Gallus gallus Uncharacterized protein (ANKS1A)

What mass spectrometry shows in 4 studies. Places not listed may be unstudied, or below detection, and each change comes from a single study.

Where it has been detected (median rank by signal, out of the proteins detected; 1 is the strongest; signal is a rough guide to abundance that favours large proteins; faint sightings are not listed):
• brain	no. 2900 of 6300 (1 study)
• midbrain	no. 3200 of 5800 (1 study)
• bursa of Fabricius (Gallus gallus with Reticuloendotheliosis virus)	no. 3300 of 5600 (1 study)
• chondrogenic micromass culture	no. 3900 of 5900 (1 study)

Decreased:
• day 15 vs day 1 of chondrogenic culture, in chondrogenic micromass cultures from chicken embryonic limb bud chondroprogenitor cells: 2.7x (n=3)
• day 6 vs day 1 of chondrogenic culture, in chondrogenic micromass cultures from chicken embryonic limb bud chondroprogenitor cells: 2.6x (n=3)